Title: Pitavastatin versus vehicle in parental human K029A melanoma cells

Parental K029A melanoma cells were treated for 24 h with 1 µM pitavastatin or with vehicle (DMSO). Pitavastatin inhibits HMG-CoA reductase (HMGCR), which limits the rate of cholesterol and isoprenoid synthesis. Cells usually respond to this by activating the SREBP2 transcription factor, which induces sterol-synthesis enzymes and the LDL receptor.

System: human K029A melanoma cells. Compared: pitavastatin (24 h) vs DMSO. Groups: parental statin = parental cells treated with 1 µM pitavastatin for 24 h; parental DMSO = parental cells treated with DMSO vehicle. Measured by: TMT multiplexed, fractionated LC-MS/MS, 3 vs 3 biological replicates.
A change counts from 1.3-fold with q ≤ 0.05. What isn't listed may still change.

Of 6608 proteins compared, 19 were higher and 7 lower in “parental statin” than in “parental DMSO”.

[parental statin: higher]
• HMGCR 3-hydroxy-3-methylglutaryl-coenzyme A reductase [P04035]	4.9x
• LDLR Low-density lipoprotein receptor [J3KMZ9]	1.5x
• SQLE Squalene monooxygenase [Q14534]	1.5x
• RHOB Rho-related GTP-binding protein RhoB [P62745]	1.5x
• B4GALT5 Beta-1,4-galactosyltransferase 5 [O43286]	1.4x
• CYP51A1 Lanosterol 14-alpha demethylase [Q16850]	1.4x
• NDFIP1 NEDD4 family-interacting protein 1 [Q9BT67]	1.4x
• GNA12 Guanine nucleotide-binding protein subunit alpha-12 [Q03113]	1.4x
• UGCG Ceramide glucosyltransferase [Q16739]	1.4x
• ITGA6 Integrin alpha-6 [P23229]	1.4x
• HMGCS1 Hydroxymethylglutaryl-CoA synthase, cytoplasmic [Q01581]	1.4x
• SCD Stearoyl-CoA desaturase [O00767]	1.4x
• ABHD2 Monoacylglycerol lipase ABHD2 [P08910]	1.3x
• RAB3B Ras-related protein Rab-3B [P20337]	1.3x
• NCOA4 Nuclear receptor coactivator 4 [Q13772]	1.3x
• EPHA7 Ephrin type-A receptor 7 [Q15375]	1.3x
• SDC2 Syndecan-2 [P34741]	1.3x
• RUBCN Run domain Beclin-1-interacting and cysteine-rich domain-containing protein [Q92622]	1.3x
• NSG1 Neuronal vesicle trafficking-associated protein 1 [P42857]	1.3x

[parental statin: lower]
• RAB20 Ras-related protein Rab-20 [Q9NX57]	1.5x
• TACO1 Translational activator of cytochrome c oxidase 1 [Q9BSH4]	1.5x
• OAS1 2'-5'-oligoadenylate synthase 1 [P00973]	1.4x
• PTMS Parathymosin [P20962]	1.4x
• RAB38 Ras-related protein Rab-38 [P57729]	1.3x
• ASAH1 Acid ceramidase [Q13510]	1.3x
• PTMA Prothymosin alpha [H7C2N1]	1.3x

The largest increase is HMGCR itself, and LDLR, SQLE, CYP51A1 and HMGCS1 also rise, the classic sterol-depletion feedback response. RHOB, a small GTPase whose level rises when prenylation is blocked, also goes up. Overall few proteins change significantly in these parental cells.